Title: LOC100812280, ATP-dependent Clp protease proteolytic subunit, Glycine max

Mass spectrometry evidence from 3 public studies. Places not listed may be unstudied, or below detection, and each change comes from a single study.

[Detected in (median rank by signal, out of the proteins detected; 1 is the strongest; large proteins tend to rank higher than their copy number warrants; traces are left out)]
- leaf (Glycine max with Tetranychus urticae); rank 260 of 840 (1 study)
- leaf; rank 450 of 850 (1 study)
- alternative protein food; rank 1400 of 4300 (1 study)
- root; rank 1800 of 5500 (1 study)

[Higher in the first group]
- Tetranychus urticae infestation (21 days) vs not infested — leaves of soybean plants (Glycine max) — 4-fold (n=3)